**Ig-like domain-containing protein (AABR07065823.2), Rattus norvegicus**

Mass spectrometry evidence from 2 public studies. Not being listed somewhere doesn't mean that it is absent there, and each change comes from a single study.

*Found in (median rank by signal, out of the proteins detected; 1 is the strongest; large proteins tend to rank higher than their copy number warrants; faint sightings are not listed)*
- heart [rank 2900 of 4600 (1 study)]

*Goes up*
- 3 h after oleic acid vs before treatment [lung tissue of rats]: 5.7x (n=3)
- 6 h after oleic acid vs before treatment [lung tissue of rats]: 5.2x (n=3)
- 24 h after oleic acid vs before treatment [lung tissue of rats]: 3.4x (n=3)